Aminotransferase, alanine--glyoxylate transaminase (CD630_25320) in Clostridioides difficile [Q182L9]

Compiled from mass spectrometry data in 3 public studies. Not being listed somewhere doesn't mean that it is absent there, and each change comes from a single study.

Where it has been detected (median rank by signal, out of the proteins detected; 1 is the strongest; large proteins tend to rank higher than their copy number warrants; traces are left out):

- cultured cells	#180 of 1600 (3 studies, 110 to 770)
- cultured cells (Clostridioides difficile with Agathobacter rectalis)	#690 of 1700 (1 study)

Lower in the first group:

- co-culture with Agathobacter rectalis vs mono-culture, in Clostridioides difficile 630 grown anaerobically in mGAM medium: 5.4x (n=4)